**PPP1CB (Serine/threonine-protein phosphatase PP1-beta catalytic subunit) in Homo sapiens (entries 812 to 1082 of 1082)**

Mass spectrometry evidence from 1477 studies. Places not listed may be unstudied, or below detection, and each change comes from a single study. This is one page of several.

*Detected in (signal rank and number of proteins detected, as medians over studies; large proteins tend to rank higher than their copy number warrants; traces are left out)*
  iPSC-derived cardioids — no. 2900 of 4600 (1 study)
  urothelial tumoroids — no. 2600 of 3800 (1 study)
  GSC456 glioblastoma stem cells — no. 3500 of 7000 (1 study)
  metastatic pancreatic ductal adenocarcinoma tumor — no. 3600 of 7000 (1 study)
  NALM-6 cells — no. 3900 of 8100 (1 study)
  iPSC-derived neuronal cells — no. 3800 of 7600 (1 study)
  MDA-MB-231-LM2 cells — no. 3300 of 5600 (1 study)
  N/TERT-1 keratinocytes — no. 3600 of 6900 (1 study)
  vertebra bone marrow — no. 3300 of 5400 (1 study)
  embryoid bodies — no. 3800 of 7200 (1 study)
  1BR3-hTERT cells — no. 4000 of 7400 (1 study)
  Huh7 cells (Homo sapiens with Severe acute respiratory syndrome coronavirus 2) — no. 3600 of 5900 (2 studies, 2500 to 4600)
  MEL202 R625G-DEG cells — no. 4200 of 7900 (1 study)
  293T cells (Homo sapiens with Severe acute respiratory syndrome coronavirus 2) — no. 4200 of 7600 (1 study)
  VL-17A cells — no. 3800 of 6100 (1 study)
  pancreatic neuroendocrine neoplasm — no. 4100 of 7000 (1 study)
  THP-1 macrophages (Homo sapiens with Vaccinia virus) — no. 4200 of 7200 (1 study)
  TIG-3 cells — no. 4100 of 6700 (1 study)
  Hep3B2.1-7 cells — no. 4200 of 6600 (1 study)
  synovial membrane — no. 4700 of 7000 (1 study)
  K029A cells — no. 4600 of 6600 (1 study)
  fibroblasts (Homo sapiens with Human betaherpesvirus 5) — no. 4700 of 6900 (1 study)
  KBM-7 cells — no. 5000 of 7500 (1 study)
  cultured breast cell line — no. 4800 of 6900 (1 study)

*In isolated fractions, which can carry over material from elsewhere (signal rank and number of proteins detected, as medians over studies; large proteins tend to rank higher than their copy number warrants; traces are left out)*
  MHCC97L cells, extracellular vesicles — no. 85 of 1500 (1 study)
  MIHA cells, extracellular vesicles — no. 130 of 1800 (1 study)
  MHCCLM3 cells, extracellular vesicles — no. 120 of 1500 (1 study)
  fetal cortex cerebroids, cellular CHAPS-soluble fraction — no. 200 of 2700 (1 study)
  IMR-90 cells, soluble fraction — no. 330 of 7100 (1 study)
  IMR-90 cells, insoluble fraction — no. 360 of 7300 (1 study)
  MOLM-14 cells, extracellular vesicles — no. 220 of 2800 (1 study)
  frontal cortex, sarkosyl-insoluble fraction — no. 200 of 2100 (1 study)
  fetal cortex cerebroids, insoluble extracellular matrix fraction — no. 230 of 2500 (1 study)
  virions (Human betaherpesvirus 5 with Homo sapiens) — no. 220 of 2300 (2 studies, 150 to 300)
  brain white matter, myelin — no. 320 of 4600 (1 study)
  HUVEC, extracellular vesicles (Homo sapiens with Zika virus) — no. 130 of 660 (1 study)
  cerebral cortex, insoluble fraction — no. 200 of 1200 (1 study)
  U2OS cells, chromatin — no. 350 of 3600 (2 studies, 180 to 510)
  cerebral cortex, microvessels — no. 450 of 6100 (1 study)
  pancreatic ductal adenocarcinoma cells, secretome — no. 340 of 3100 (1 study)
  MCF10A cells, extracellular vesicles — no. 320 of 2100 (1 study)
  engineered vascular tissue, ECM-enriched extract (guanidine) — no. 640 of 7800 (1 study)
  ascites, extracellular vesicles — no. 280 of 1500 (1 study)
  urine, extracellular vesicles — no. 300 of 1700 (3 studies, 260 to 800)
  NCCIT cells, membranes — no. 440 of 3400 (1 study)
  neuroblastoma xenograft, plasma membrane — no. 500 of 4300 (1 study)
  retina, extracellular vesicles — no. 270 of 1300 (1 study)
  ARPE-19 cells, early endosomes — no. 410 of 2600 (1 study)
  HEK293F cells, nucleus — no. 610 of 5100 (1 study)
  glioblastoma cells, mitochondria-associated membranes — no. 780 of 7500 (1 study)
  REH cells, nucleus — no. 340 of 1400 (1 study)
  HEK293 cells, nucleoplasm — no. 580 of 4000 (1 study)
  iPSC-derived cardiac fibroblast matrix, decellularized extracellular matrix — no. 700 of 5700 (1 study)
  Jurkat cells, extracellular vesicles — no. 590 of 4100 (2 studies, 370 to 810)
  ARPE-19 cells, extracellular vesicles — no. 380 of 1700 (1 study)
  engineered vascular tissue, soluble extract — no. 860 of 8100 (1 study)
  fetal cortex cerebroids, soluble ECM fraction — no. 530 of 2800 (1 study)
  HCT116 cells, nucleus — no. 610 of 3700 (2 studies, 590 to 630)
  BJ fibroblasts, protein aggregates — no. 400 of 1500 (1 study)
  seminal plasma, extracellular vesicles — no. 500 of 2200 (1 study)
  foreskin fibroblasts, cytoplasm — no. 820 of 5900 (1 study)
  COLO 205 cells, extracellular vesicles — no. 500 of 2100 (1 study)
  vascular smooth muscle cells, extracellular vesicles — no. 680 of 3900 (1 study)
  NBL-S cells, plasma membrane — no. 770 of 4800 (1 study)
  rhabdomyosarcoma cells, membranes — no. 740 of 4500 (1 study)
  16HBE14o- cells, microvesicles — no. 690 of 3800 (1 study)
  foreskin fibroblasts, nucleus — no. 750 of 4500 (1 study)
  NB-EBC1 cells, plasma membrane — no. 810 of 5000 (1 study)
  iPSC-derived motor neurons, synaptosomes — no. 670 of 3300 (1 study)
  HEK293 cells, chromatin — no. 780 of 4500 (1 study)
  HAP1 cells, nucleus — no. 580 of 2400 (1 study)
  HCT116 cells, membranes — no. 730 of 3800 (1 study)
  AGS cells, extracellular vesicles (Homo sapiens with Helicobacter pylori) — no. 470 of 1600 (1 study)
  HEK293 cells, Sarkosyl-soluble fraction — no. 700 of 3300 (1 study)
  SW480 cells, extracellular vesicles — no. 540 of 2000 (1 study)
  LAPC-4 cells, extracellular vesicles — no. 910 of 5600 (1 study)
  breast adipose tissue, extracellular vesicles — no. 580 of 2300 (1 study)
  NGP cells, plasma membrane — no. 920 of 5500 (1 study)
  MDA-MB-231 cells, cytosol — no. 830 of 4200 (1 study)
  HL-60 cells, nucleus — no. 550 of 1900 (1 study)
  HCT116 cells, extracellular vesicles — no. 550 of 1800 (1 study)
  MCF7 cells, extracellular vesicles — no. 660 of 2600 (1 study)
  U2OS cells, microtubule-enriched residue — no. 690 of 2800 (1 study)
  NLF cells, plasma membrane — no. 860 of 4300 (1 study)
  kidney organoids, extracellular matrix — no. 800 of 3500 (1 study)
  white matter, extracellular vesicles — no. 800 of 3500 (1 study)
  glioblastoma cells, culture medium — no. 650 of 2300 (1 study)
  SU-DHL-5 cells, chromatin — no. 790 of 3400 (1 study)
  BLaER1 cells, chromatin — no. 950 of 4800 (1 study)
  KE-37 cells, centrosomes — no. 760 of 3000 (1 study)
  MDA-MB-231 cells, nucleus — no. 960 of 4600 (1 study)
  nasal epithelial cells, mucus — no. 900 of 4000 (1 study)
  HEK293 cells, exported nanoparticle-condensate complexes — no. 730 of 2500 (1 study)
  HCT116 cells, cytoplasm — no. 840 of 3200 (1 study)
  bronchial epithelial cells, mucus — no. 950 of 4000 (1 study)
  kidney organoids, cellular fraction — no. 980 of 4100 (1 study)
  HEK293F cells, cytoplasm — no. 1200 of 5700 (1 study)
  KBM-7 cells, chromatin — no. 880 of 3200 (1 study)
  iPSC-derived astrocytes, extracellular vesicles — no. 940 of 3600 (1 study)
  N/TERT keratinocytes, cell surface — no. 840 of 2800 (1 study)
  SK-N-BE(2)-C cells, plasma membrane — no. 1100 of 4900 (1 study)
  cerebral cortex, synaptoneurosomes — no. 1200 of 5400 (1 study)
  U2OS cells, nucleus — no. 900 of 3100 (1 study)
  iPSC-derived astrocytes, culture medium — no. 910 of 3100 (1 study)
  SW480 cells, culture medium — no. 1200 of 5100 (1 study)
  NCI-H358 cells in decellularized lung scaffold, extracellular matrix extract (Homo sapiens with Rattus norvegicus) — no. 890 of 3000 (1 study)
  HEK293T cells, microsomes — no. 1300 of 6400 (1 study)
  angular gyrus, Sarkosyl-soluble fraction — no. 1100 of 4000 (1 study)
  ASC52telo cells, extracellular vesicles — no. 1000 of 3700 (1 study)
  iPSC-derived astrocytes, extracellular vesicles (Homo sapiens with JC polyomavirus) — no. 1000 of 3600 (1 study)
  BEAS-2B cells, nucleus — no. 1000 of 3600 (1 study)
  16HBE14o- cells, microvesicles (Homo sapiens with Mycobacteroides abscessus) — no. 1200 of 4500 (1 study)
  HEK293 cells, mitochondria — no. 1500 of 7000 (2 studies, 1100 to 2000)
  naive pluripotent stem cells, chromatin — no. 1400 of 5600 (1 study)
  SH-SY5Y cells, plasma membrane — no. 1300 of 4600 (1 study)
  fibroblasts, cytosol (Homo sapiens with Murine respirovirus) — no. 1500 of 5900 (1 study)
  A549 cells, early endosomes (Homo sapiens with Influenza A virus) — no. 1800 of 7400 (1 study)
  fibroblasts, cytosol — no. 1700 of 6100 (1 study)
  spinal cord, synaptoneurosomes — no. 1600 of 5500 (1 study)
  angular gyrus, sarkosyl-insoluble fraction — no. 2000 of 7500 (1 study)
  A549 cells, late endosomes (Homo sapiens with Influenza A virus) — no. 2000 of 7200 (1 study)

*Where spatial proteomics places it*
  cytoplasm — MRC-5 cells, fibroblasts
  dense cytosol — MRC-5 cells, fibroblasts
  cytosol, including cytoskeleton — HCC827 cells, NCI-H322 cells, U251 cells

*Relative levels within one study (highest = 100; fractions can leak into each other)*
  biliary tract cancer cell lines 100, pleura cancer cell lines 77, endometrium cancer cell lines 72, central nervous system cancer cell lines 70, down to autonomic ganglia cancer cell lines 44
  foreskin fibroblasts 100, embryoid bodies 54, induced pluripotent stem cells 40
  BEL-1 cells cell surface 100, KOPN-8 cells cell surface 95, RS4;11 cells cell surface 90, TOM-1 cells cell surface 42, down to SUP-B15 cells cell surface 33
  SKM-1 cells 100, RS4;11 cells 92, MM1 cells 90, SIG-M5 cells 89, down to KG-1a cells 48
  HFE cells 100, NUGC cells 81, MKN cells 42
  RPE1 cells 100, U2OS cells 74, HCT116 cells 61, HEK293T cells 40
  SNU-182 cells 100, HLF cells 58, HLE cells 57, HuH-6 cells 56, down to Hep3B cells 34
  HPAC cells 100, AsPC-1 cells 99, SW1990 cells 85, MIA PaCa-2 cells 28, down to PANC-1 cells 16
  SNU-182 cells 100, HLF cells 57, HLE cells 57, Huh-6 cells 56, down to Hep3B cells 34
  GIN31 cells 100, GIN8 cells 85, GIN28 cells 71, astrocytes 49
  pancreatic stellate cells 100, PANC-1 and stellate cell co-culture 84, PANC-1 cells 47
  SK-OV-3 cells 100, NIH:OVCAR-3 cells 98, OVSAHO cells 84, CaOV3 cells 77, down to ES-2 cells 42
  fractions of neural stem cells: nucleus 100, whole 47, cytosol 40
  fractions of DiFi cells: extracellular vesicles 100
  fractions of HEK293T cells: microsomes 100, whole 73, SEC61b-positive ER membrane vesicles 45

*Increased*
  human 22Rv1 prostate cancer cells; PeS-9 (4 µM, 48 h) vs DMSO vehicle: 1.9x (n=3)
  human A549 lung carcinoma cells (lysate); actinomycin D + nutlin-3a vs untreated: 1.6x (n=3)
  cortical neurons differentiated from human induced pluripotent stem cells vs neural progenitor cells differentiated from human induced pluripotent stem cells; neurons vs neural progenitor cells: 1.6x (n=6)
  human GSC456 glioblastoma stem cells; YRDC knockdown vs control knockdown, both in high threonine medium: 1.3x (n=4)
  human HCT116 colorectal cancer cells; CSC-enriched spheroids in serum-free 3D culture vs adherent parental cells in serum-containing medium: 1.9x (n=3)
  human HEK293 cells; MRPS31 knockout vs wild type: 1.9x (n=4)
  human HEK293T cells; MG132 vs DMSO in cysteine-free medium: 2.7x (n=4)
  human HEK293T cells; MLN4924 vs DMSO in cysteine-free medium: 2.2x (n=4)
  immature hepatocytes (day 16 of differentiation) derived from human embryonic stem cells; HNF4A DNA-binding domain deletion vs wild type, at day 16: 1.5x (n=4)
  human HT-1080 fibrosarcoma cells; miR-940 overexpression vs control pre-miR transfection: 1.7x (n=4)
  human hiPSC-derived Ngn2-induced neurons vs human hiPSCs; Ngn2-induced neurons (18 days) vs hiPSCs: 2.1x (n=2)
  H9 human embryonic stem cells differentiating into induced neurons by NGN2 induction; day 1 vs day 0 of neuronal differentiation: 1.6x (n=2)
  H9 human embryonic stem cells differentiating into induced neurons by NGN2 induction; day 2 vs day 0 of neuronal differentiation: 2x (n=2)
  H9 human embryonic stem cells differentiating into induced neurons by NGN2 induction; day 4 vs day 0 of neuronal differentiation: 2.3x (n=2)
  H9 human embryonic stem cells differentiating into induced neurons by NGN2 induction; day 6 vs day 0 of neuronal differentiation: 2x (n=2); this study has 4 more such comparisons
  human iPSC-derived NGN2-induced glial-free excitatory neurons (igNeurons) differentiated from iPSCs; 9 days of differentiation vs undifferentiated iPSCs: 1.7x (n=3)
  human iPSC-derived NGN2-induced glial-free excitatory neurons (igNeurons) differentiated from iPSCs; day 40 neurons vs undifferentiated iPSCs: 1.8x (n=3)
  human iPSC-derived cells carrying doxycycline-inducible NGN2, cultured feeder-free; day 7 of neuronal induction vs undifferentiated iPSCs: 1.7x (n=3)
  human iPSC-derived cells carrying doxycycline-inducible NGN2, cultured feeder-free; day 14 of neuronal induction vs undifferentiated iPSCs: 1.8x (n=3)
  human iPSC-derived cardiomyocytes; day 60 vs day 5 of maturation, wild type: 2.2x (n=3)
  human iPSC-derived cardiomyocytes; day 60 vs day 5 of maturation, cTnC D65A mutant: 1.6x (n=3)
  human induced pluripotent stem cells differentiated into keratinocytes in culture; day 17 of differentiation vs day 0: 2.1x (n=5)
  human KOLF2.1J iPSCs differentiated into neurons in culture; day 3 of neuronal differentiation vs undifferentiated iPSCs: 1.7x (n=5)
  human KOLF2.1J iPSCs differentiated into neurons in culture; day 7 of neuronal differentiation vs undifferentiated iPSCs: 2x (n=5)
  human KOLF2.1J iPSCs differentiated into neurons in culture; day 10 of neuronal differentiation vs undifferentiated iPSCs: 2.2x (n=5)
  human KOLF2.1J iPSCs differentiated into neurons in culture; day 14 of neuronal differentiation vs undifferentiated iPSCs: 2.1x (n=5); this study has 2 more such comparisons
  human NGN3-inducible iPSC-derived neurons (NGN3m line) differentiated in culture; day 5 vs day 0 of doxycycline-induced NGN3 differentiation: 2x (n=3)
  human NGN3-inducible iPSC-derived neurons (NGN3m line) differentiated in culture; day 5 vs day 3 of doxycycline-induced NGN3 differentiation: 1.6x (n=3)
  sonicate fluid from arthroplasty components removed at revision surgery from people; periprosthetic joint infection vs non-infectious arthroplasty failure: 1.8x (n=24)
  human pluripotent stem cells differentiating into cerebral organoids; 8 days vs 0 min of differentiation: 1.4x (n=4)
  human VCaP prostate cancer cells after 2 days in hormone-deprived medium; 1 nM R1881 for 14 h vs DMSO: 1.7x (n=3)

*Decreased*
  human A673 Ewing sarcoma cells; 3D culture vs 2D adherent culture, control shGFP cells: 1.4x (n=3)
  primary human brain astrocytes cultured from healthy cortical tissue; SARS-CoV-2 infection vs mock: 1.3x (n=3)
  primary human brain astrocytes cultured from healthy cortical tissue; HIV-1 and SARS-CoV-2 co-infection vs mock: 1.4x (n=3)
  primary B cells isolated from human peripheral blood and cultured; EBV infection (4 days) vs uninfected: 1.4x (n=3)
  primary B cells isolated from human peripheral blood and cultured; EBV infection (7 days) vs uninfected: 1.5x (n=3)
  primary B cells isolated from human peripheral blood and cultured; EBV infection (14 days) vs uninfected: 1.3x (n=3)
  primary B cells isolated from human peripheral blood and cultured; EBV infection (28 days) vs uninfected: 1.5x (n=3)
  human CRL-1620 brain cancer cells; Plasmax vs EMEM culture medium: 1.6x (n=3)
  normal human dermal fibroblasts cultured in vitro; conversion into adipocyte-like cells vs non-converted fibroblasts: 1.7x (n=6)
  frontal cortex tissue homogenates from human donors; cerebral amyloid angiopathy vs non-demented controls (Braak 0-3): 1.5x (n=5)
  patient-derived GNS166 glioma stem cells cultured as adherent neural stem cell cultures; 5 µM FRB44 vs untreated: 1.8x (n=4)
  patient-derived GNS166 glioma stem cells cultured as adherent neural stem cell cultures; 5 µM FRB56 vs untreated: 1.8x (n=4)
  human induced pluripotent stem cells 201B7 vs human dermal fibroblasts HDF1388 in culture; iPSC 201B7 vs parental dermal fibroblasts: 2.2x (n=3)
  infrarenal abdominal aorta tissue from human adults; aneurysm tissue without thrombus vs control aorta: 1.9x (n=5)
  lysosomes isolated by Lyso-IP from human K562 CRISPRi cells (total lysosomal extract); ATP6V1E1 knockdown vs non-targeting control: 1.6x (n=3)
  fresh-frozen tumour tissue from patients with liver or bile duct cancers; hepatocellular carcinoma vs intrahepatic cholangiocarcinoma on normal liver: 1.9x (n=6)
  extracellular vesicles secreted by human MOLM-14 acute myeloid leukemia cells; 100 nM crenolanib vs DMSO control: 1.5x (n=3)
  extracellular vesicles secreted by human MOLM-14 acute myeloid leukemia cells; 10 nM crenolanib plus 50 nM HPI-1 vs DMSO control: 1.5x (n=3)
  human SH-SY5Y neuroblastoma cells; differentiated vs undifferentiated, wild type: 1.9x (n=3)
  culture supernatant of human THP-1 cells; TNF plus cycloheximide (24 h) vs before treatment: 2x (n=4)
  human U251 glioblastoma cells under continuous temozolomide treatment; temozolomide for 6 days vs untreated: 1.6x (n=5)
  human U251 glioblastoma cells under continuous temozolomide treatment; temozolomide for 10 days vs untreated: 1.5x (n=5)

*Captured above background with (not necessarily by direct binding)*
  immunoprecipitates from human 59M ovarian cancer cells; anti-PP4C vs IgG, control shRNA: 2.5x (n=3)
  Strep-Tactin pull-downs from human HEK293 Flp-In T-REx cells stably expressing Strep-HA tagged bait proteins; PP1alpha pull-down vs GFP alone: 110x (n=3)
  streptavidin pull-downs of probe-labelled HEK293 cell lysate; alkyne probe ABP865 pull-down vs DMSO: quantified only in Probe ABP865 (n=3)
  anti-FLAG pull-downs from human HEK-293 cells; MAGOH-Δ37 pull-down vs anti-FLAG control: 2.8x (n=3)
  streptavidin pull-downs of biotinylated proteins from human Flp-In T-REx 293 cells expressing TurboID fusions; TurboID-TMEM192 vs cytosolic TurboID-NES, both after starvation and replenishment: 2.5x (n=3)
  human HEK293T cells, nucleus proximity-labeling samples; BmTyr with Cu labeling vs untransfected: quantified only in BmTyr Cu (n=3)
  anti-FLAG pull-downs from human HEK293T cells; FLAG-SCRIB pull-down vs control pull-down: 130x (n=9)
  anti-FLAG pull-downs from human HEK293T cells; 3xFLAG-RRP1B pull-down vs empty FLAG vector, with non-targeting siRNA: quantified only in RRP1B siCTRL (n=3)
  anti-FLAG pull-downs from human HEK293T cells; FLAG-Nup50 (aa 1-120) pull-down vs empty vector: 3.8x (n=3)
  anti-GFP chromatin pull-downs from human HEK293T cells with doxycycline-induced GFP-tagged protein; ZBTB11-GFP pull-down vs GFP alone: quantified only in ZBTB11-GFP (n=2)
  anti-GFP chromatin pull-downs from human HEK293T cells with doxycycline-induced GFP-tagged protein; ZBTB7A-GFP pull-down vs GFP alone: quantified only in ZBTB7A-GFP (n=2)
  anti-GFP pull-downs from human HEK293T cells; GFP-PP1-NIPP1 pull-down vs GFP alone: quantified only in GFP-PP1-NIPP1 (n=3)
  Strep-Tactin pull-downs from human HEK293T cells; AKAP2 pull-down vs empty vector pull-down: 3x (n=3)
  anti-FLAG pull-downs from human HEK293T cells; RPL19-9xFLAG pull-down vs parental HEK293T pull-down: 2.7x (n=4)
  anti-FLAG pull-downs from human HEK293T cells; RPS18-9xFLAG pull-down vs parental HEK293T pull-down: 2.1x (n=4)
  anti-FLAG pull-downs from human HEK293T cells expressing dCas9 and a CXCR4-targeting gRNA; MCP-BEL1-VP16x2 pull-down vs unfused MCP pull-down: quantified only in BEL1-VP16x2 (n=4)
  anti-FLAG pull-downs from human HEK293T cells expressing dCas9 and a CXCR4-targeting gRNA; MCP-VP16x2-BEL1 pull-down vs unfused MCP pull-down: quantified only in VP16x2-BEL1 (n=4)
  anti-FLAG pull-downs from human HEK293T cells expressing dCas9 and a CXCR4-targeting gRNA; MCP-E1A-HSF1-MLLx3 pull-down vs unfused MCP pull-down: quantified only in E1A-HSF1-MLLx3 (n=4)
  anti-FLAG pull-downs from human HEK293T cells expressing dCas9 and a CXCR4-targeting gRNA; MCP-VIRF2-ICP4-11-MLLx3 pull-down vs unfused MCP pull-down: quantified only in VIRF2-ICP4-MLLx3 (n=4)
  anti-AAK1 immunoprecipitates from human hTERT RPE1 cells; anti-AAK1 IP from wild-type vs AAK1 knockout cells: 12x (n=4)
  affinity purifications from immortalized normal human astrocytes; PPP1CB-ALK pull-down vs empty vector pull-down: 12x (n=3)
  centrosome-bait immunoprecipitates from iPSC-derived human neural stem cells (day 15); CEP63 pull-down vs no-antibody control, DMSO-treated: 3.7x (n=4)
  StcE E447D mucin pull-downs from human K562 leukemia cell lysate vs human K562 leukemia cell lysate; StcE E447D pull-down vs unenriched lysate: 10x (n=3)
  streptavidin pull-downs from patient-derived glioblastoma culture U3017MG; endocytosed biotinylated capture vs control capture, hypoxia: 4.5x (n=3)
  pull-downs from human primary CD4+ T cells differentiated in culture into Th17 cells; anti-phospho-STAT3 (Y705) pull-down vs IgG control pull-down, scrambled siRNA: quantified only in Scrambled pSTAT3 (n=4)
  Ni-NTA pull-downs of RNF4-TULIP2 constructs from human U2OS cells; RNF4-TULIP2 pull-down vs RNF4-TULIP2-ΔGG pull-down: quantified only in RNF4-TULIP2 (n=2)
  anti-telomere-factor ChIP pull-downs of crosslinked chromatin from human U2OS cells; TRF2 ChIP vs IgG ChIP: 28x (n=4)
  anti-telomere-factor ChIP pull-downs of crosslinked chromatin from human U2OS cells; ZBTB48 ChIP vs IgG ChIP: 3.4x (n=4)
  anti-TRF2 ChIP from crosslinked human U2OS cells vs anti-IgG ChIP from crosslinked human U2OS cells; TRF2 ChIP vs IgG ChIP: 30x (n=4)
  anti-FLAG pull-downs from human U2OS cells overexpressing N-terminally FLAG-tagged constructs; FLAG-MRG15 wild type pull-down vs empty vector, 1 h after UV: quantified only in WT UV (n=2)
  streptavidin pull-downs from human U2OS Flp-In T-REx cells expressing TurboID fusions, induced with tetracycline for 24 h; TurboID-Δ133p53α pull-down vs TurboID alone: quantified only in Δ133p53α (n=3)
  streptavidin pull-downs from human U2OS Flp-In T-REx cells expressing TurboID fusions, induced with tetracycline for 24 h; TurboID-Δ40p53α pull-down vs TurboID alone: quantified only in Δ40p53α (n=3)
  streptavidin pull-downs from VPS37A knockout human U-2 OS cells expressing FLAG-APEX2, starved for 90 min; APEX2-LC3B pull-down vs APEX2 alone: 19x (n=3)
  streptavidin pull-downs of biotin-phenol-labeled proteins from human UW228 medulloblastoma cells expressing FRS2 fusions; FRS2-APEX2 pull-down vs FRS2-mNeonGreen no-APEX control, in serum-free medium: 2.2x (n=3)

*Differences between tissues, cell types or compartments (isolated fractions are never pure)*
  Homo sapiens ascites; EV-rich SEC fraction vs bulk protein SEC fraction: 14x higher (n=12)
  Homo sapiens; cancer-associated fibroblasts vs cancer cell lines: 1.6x higher (n=3)
  Homo sapiens CD4+ T cells; membrane/organelle fraction vs cytosol, resting cells: 1.9x lower (n=3)
  Homo sapiens; CD8+ T cells vs B cells: 2.1x higher (n=4)
  Homo sapiens cultured cells; nucleus vs cytoplasm in mock-infected cells: 6.1x higher (n=4)
  conditioned medium of human DiFi colorectal cancer cells grown in a 3D hollow-fiber bioreactor; heavy EVs vs small EVs: quantified only in Small EVs (n=4)
  conditioned medium of human DiFi colorectal cancer cells grown in a 3D hollow-fiber bioreactor; non-vesicular fraction vs small EVs: quantified only in Small EVs (n=4)
  Homo sapiens; embryonic stem cells vs foreskin fibroblasts: 1.5x lower (n=3)
  laser-capture microdissected formalin-fixed lung tissue from humans; fibroblastic foci vs IPF alveoli: 1.6x lower (n=12)
  Homo sapiens; fibroblasts vs iPSCs: 2.5x higher (n=3)
  Homo sapiens HEK293F cells; nuclear fraction vs cytoplasmic fraction: 2.4x higher (n=4)
  human HEK293T cells expressing cleavable epitope-tagged REEP5; microsomes vs cell lysate: 1.3x higher (n=3)
  human HEK293T cells expressing cleavable epitope-tagged SEC61b; microsomes vs cell lysate: 1.3x higher (n=3)
  Homo sapiens; hepatic stellate cells vs hepatocytes: 3x higher (n=3)
  Homo sapiens iPSC-derived cortical neurons; neurites vs somata, wild-type ZNF804A: 1.9x higher (n=5)
  Homo sapiens; monocytes vs CD8+ T cells: 1.6x lower (n=4)
  human neural stem cells; nucleus vs whole cell input: 2x higher (n=4)
  human neural stem cells; nucleus vs cytosol: 2.3x higher (n=4)
  Homo sapiens; hSYN1::dTomato+ neurons vs SOX2::EGFP+ progenitors at day 40: 1.6x higher (n=3)
  Homo sapiens cell surface; RS4;11 B-ALL cells vs EBV B lymphoblastoid cells: 2.7x higher (n=3)
  human SW480 colorectal cancer cells; small extracellular vesicles vs cell lysate: 3x higher (n=3)
  human SW480 colorectal cancer cells; large extracellular vesicles vs cell lysate: 2.4x higher (n=3)
  human SW480 colorectal cancer cells; small membrane-bound remnants vs cell lysate: 2x higher (n=3)
  human SW620 colorectal cancer cells; small extracellular vesicles vs cell lysate: 1.7x higher (n=3)
  human SW620 colorectal cancer cells; large extracellular vesicles vs cell lysate: 1.7x higher (n=3)

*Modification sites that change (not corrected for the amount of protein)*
  K303 ubiquitination (diGly remnant on lysine) (P62140): human SH-SY5Y cells; CCNF knockout vs wild type: 1.5x lower (n=4)
  T316 phosphorylation (P62140): human 5637 bladder cancer cells; hypoxia and glucose deprivation vs normoxia and glucose-replete: 1.9x higher (n=3)
  T316 phosphorylation (P62140): human Jurkat T cells; activation for 15 min vs unstimulated: 1.6x lower (n=3)
  T316 phosphorylation (P62140): human MM.1S multiple myeloma cells; 18 nM carfilzomib (24 h) vs DMSO: 6.7x higher (n=3)
  T316 phosphorylation (P62140): human retinal pigment epithelial cells; USP7 inhibitor (4 h) vs untreated: 1.5x higher (n=2)
  T316 phosphorylation (P62140): human RPE1 epithelial cells; DYRK1B-SFB overexpression (doxycycline, 36 h) vs DYRK1B control line: 2.7x higher (n=2)
  T316 phosphorylation (P62140): human RPE-1 retinal pigment epithelial cells; DYRK1A(WT)-SFB overexpression vs parental: 1.7x higher (n=4)
  T316 phosphorylation (P62140): human RPE-1 retinal pigment epithelial cells; kinase-dead DYRK1A(K188R)-SFB vs wild-type DYRK1A-SFB overexpression: 2x lower (n=4)
  T316 phosphorylation (P62140): differentiated human SGBS adipocytes at day 12 vs human SGBS preadipocytes; differentiated adipocytes (solvent) vs preadipocytes: 21x lower (n=4)
  T316 phosphorylation (P62140): human SW-480 colorectal adenocarcinoma cells; LB-100 (4 µM, 12 h) vs untreated: 8.7x higher (n=4)
  T316 phosphorylation (P62140): human T24 bladder cancer cells; hypoxia and glucose deprivation vs normoxia and glucose-replete: 2.3x higher (n=3)
  Y306 phosphorylation (P62140): human BL-2 Burkitt lymphoma cells; 30 min anti-IgM stimulation vs unstimulated, both with DMSO solvent: 1.6x lower (n=2)
  Y306 tyrosine phosphorylation (P62140): human DOHH2 B-cell lymphoma cells; CSK inhibitor (15 min) vs DMSO: 2.3x lower (n=3)
  Y306 tyrosine phosphorylation (P62140): human DOHH2 B-cell lymphoma cells; CSK inhibitor (120 min) vs DMSO: 5.2x lower (n=3)
  Y306 tyrosine phosphorylation (P62140): human HBL1 B-cell lymphoma cells; CSK inhibitor (120 min) vs DMSO: 1.6x lower (n=3)
  Y306 phosphorylation (P62140): human SW620 colorectal carcinoma cells; regorafenib, selumetinib, vemurafenib and GDC-0994 combination vs vehicle: 1.6x lower (n=2)
  Y306 tyrosine phosphorylation (P62140): human TMD8 B-cell lymphoma cells expressing analog-sensitive CSK-T266G; 3-IB-PP1 (15 min) vs DMSO: 2x lower (n=2)
  Y306 tyrosine phosphorylation (P62140): human TMD8 B-cell lymphoma cells expressing analog-sensitive CSK-T266G; 3-IB-PP1 (120 min) vs DMSO: 1.8x lower (n=2)
  Y306 tyrosine phosphorylation (P62140): human TMD8 B-cell lymphoma cells; CSK inhibitor (15 min) vs DMSO: 2.5x lower (n=3)
  Y306 tyrosine phosphorylation (P62140): human TMD8 B-cell lymphoma cells; CSK inhibitor (120 min) vs DMSO: 5.1x lower (n=3)